PE O-40:5

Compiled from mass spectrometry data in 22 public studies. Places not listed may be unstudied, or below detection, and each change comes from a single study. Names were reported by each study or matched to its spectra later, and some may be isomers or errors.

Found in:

- liver (Mus musculus): 5 studies
- blood plasma (Homo sapiens): 3 studies
- blood serum (Mus musculus): 2 studies
- hepatocytes (Homo sapiens): 1 study
- HEK293T cells (Homo sapiens): 1 study
- blood serum (Homo sapiens): 1 study
- MIA PaCa-2 cells (Homo sapiens): 1 study
- frontal cortex (Homo sapiens): 1 study
- eye (Mus musculus): 1 study
- small intestine (Mus musculus): 1 study
- testis (Mus musculus): 1 study
- epididymal adipose tissue (Mus musculus): 1 study
- cerebral cortex (Mus musculus): 1 study
- skeletal muscle (Mus musculus): 1 study
- heart (Mus musculus): 1 study
- brain (Mus musculus): 1 study
- spinal cord (Mus musculus): 1 study
- blood plasma (Mus musculus): 1 study
- mPDAC1 cells (Mus musculus): 1 study
- pancreatic cancer cells (Mus musculus): 1 study
- blood plasma (Rattus norvegicus): 1 study

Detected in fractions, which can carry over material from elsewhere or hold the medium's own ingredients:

- corpus luteum, lipid droplets (Bos taurus): 1 study
- frontal cortex, extracellular vesicles (Homo sapiens): 1 study
- skeletal muscle, mitochondria (Mus musculus): 1 study

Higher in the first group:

- high-fat diet vs low-fat control diet, before meal, in blood plasma of rats fed a high-fat diet vs blood plasma of rats fed a low-fat control diet: 2x (n=10)
- high-fat diet vs low-fat control diet, after meal, in blood plasma of rats fed a high-fat diet vs blood plasma of rats fed a low-fat control diet: 2.3x (n=10)
- high-fat diet vs chow diet, both with plain water, in serum of adult male C57BL/6 mice: 1.9x (n=11)
- high-fat diet vs control diet after lactation, control diet from mother and during lactation, in liver of adult male C57BL/6JRcc mice: 1.7x (n=3)
- arginine supplementation (1.149 mM) vs none, in TIFM with lipid-replete serum, in KrasG12D; Trp53-null mouse pancreatic ductal adenocarcinoma cells (mPDAC1) cultured in TIFM supplemented with 1.149 mM arginine vs KrasG12D; Trp53-null mouse pancreatic ductal adenocarcinoma cells (mPDAC1) cultured in TIFM: 2.4x (n=3)
- Fads2 knockout vs wild type, in testis of 8-10 week old male C57BL/6J mice: 8.8x (n=3)

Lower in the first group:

- alpha-eleostearic acid (50 uM, 24 h) vs vehicle, in RPMI, in mouse pancreatic ductal adenocarcinoma mPDAC1 cells cultured in RPMI: 1.6x (n=3)
- Cre-positive (Myrf loss) vs Cre-negative, 12 weeks after tamoxifen, in spinal cord of Plp1-iCKO-Myrf mice: 2.5x (n=5)
- Cre-positive (Myrf loss) vs Cre-negative, 18 weeks after tamoxifen, in spinal cord of Plp1-iCKO-Myrf mice: 2.1x (n=8)
- Cre-positive (Myrf loss) vs Cre-negative, 24 weeks after tamoxifen, in spinal cord of Plp1-iCKO-Myrf mice: 2x (n=3)